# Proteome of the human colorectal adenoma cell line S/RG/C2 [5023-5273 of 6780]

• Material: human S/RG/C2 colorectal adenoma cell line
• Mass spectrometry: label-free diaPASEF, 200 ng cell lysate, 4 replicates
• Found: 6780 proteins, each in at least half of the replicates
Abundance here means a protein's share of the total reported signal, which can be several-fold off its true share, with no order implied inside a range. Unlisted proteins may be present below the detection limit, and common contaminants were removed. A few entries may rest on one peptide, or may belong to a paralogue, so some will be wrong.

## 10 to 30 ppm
• AAK1
• AATK
• ACSF2
• ACTR1A
• ACVR1
• ADA
• AFF1
• AFG2A
• AGO2
• AKIRIN2
• ALG9
• AMOTL2
• ANKRD17
• ARHGAP12
• ARHGAP27
• ARHGEF18
• ASCC3
• ASXL2
• ATP13A3
• ATP2B4
• ATP7B
• AZI2
• B3GLCT
• B4GALT4
• B4GALT7
• BAZ1B
• BTC
• C15orf39
• C5orf24
• CA4
• CAPN7
• CASP2
• CBFA2T2
• CBR4
• CBS
• CCDC93
• CCRL2
• CDKAL1
• CENPS
• CMTM6
• CNMD
• CNOT10
• COA1
• COL5A1
• COX11
• CRTC3
• CTU2
• DMAP1
• DNAJC1
• DOCK1
• DOCK11
• DOP1B
• E2F5
• EEPD1
• EIF2B4
• ELMO3
• EMSY
• ENTR1
• EPHB3
• ERCC1
• ERCC6L
• EREG
• ERN1
• EXOC8
• FANCI
• FLNC
• FMNL2
• FNDC3A
• FNDC3B
• GALR3
• GCAT
• GGA2
• GLYCTK
• GNA12
• GNL1
• GNPNAT1
• GPC1
• GPR39
• GSDMD
• GSE1
• GSTT1
• GSTZ1
• GTF3C1
• GUCA2A
• GZMB
• HEXIM2
• HIKESHI
• HILPDA
• HLA-DRB1
• IFI30
• INCENP
• INTS13
• INTS5
• IRS2
• ITCH
• ITGB1BP1
• JAGN1
• JPH1
• KCNK1
• KDSR
• KIF1C
• KIF4A
• KLF16
• KRR1
• LCMT1
• LCN2
• LIPG
• LRATD2
• LUC7L
• MACF1
• MCF2L
• MCTP2
• MED7
• METAP1D
• MICAL1
• MINPP1
• MLPH
• MLX
• MOSPD2
• MROH1
• MRTFA
• MTOR
• MVB12A
• NAE1
• NAGPA
• NARS2
• NBAS
• NCKIPSD
• NFAT5
• NIPAL2
• NKTR
• NMT2
• NOP9
• NOTCH2
• NR2C2
• NRDC
• NRXN2
• NUB1
• OGT
• OTUD4
• OTUD6B
• P3H1
• PABIR2
• PALM
• PARP10
• PCIF1
• PCYOX1L
• PDSS1
• PHLDA2
• PIGK
• PIGO
• PIGQ
• PIK3IP1
• PKIB
• PLB1
• PLD2
• POLD2
• POLR2A
• PPM1F
• PPP1R37
• PPP1R9A
• PPP2R5C
• PPTC7
• PPWD1
• PRAG1
• PRPF39
• PRPSAP1
• PRR12
• PRTFDC1
• PYCR3
• RABEPK
• RASAL2
• RBM12B
• RCC1L
• RDX
• RHBDF2
• RNASEH2B
• RNF115
• RNF31
• RP9
• RPS6KB1
• RRAGC/RRAGD
• RRP1B
• RUFY3
• SCAF11
• SCML2
• SCNM1
• SDF2
• SDR39U1
• SEC24A
• SEH1L
• SELENOT
• SERPINB9
• SETD1A
• SHROOM4
• SKIC3
• SLC2A8
• SLC38A5
• SLC44A3
• SLC9A8
• SLU7
• SNX11
• SPAG1
• SPC25
• SPRY1
• ST3GAL5
• STK3
• SULF2
• SUPT5H
• SVBP
• SYK
• TAF13
• TDRD3
• THNSL1
• TIMP1
• TLK2
• TMEM70
• TOX3
• TRIM16
• TRIM44
• TRIP13
• TRMT61A
• TSC22D2
• TSEN34
• TTN
• TWSG1
• TXNDC11
• TXNL4B
• UBAC2
• UBE2B
• UBE2F
• UBE2L6
• UROD
• USP12/USP46
• USP15
• USP48
• VEZF1
• VPS35L
• WDR70
• WWP2
• XYLT2
• YRDC
• YTHDC2
• ZDHHC17
• ZFAND1
• ZFP36
• ZFP91
• ZFYVE16
• ZGPAT
• ZNF346
• ZNRF1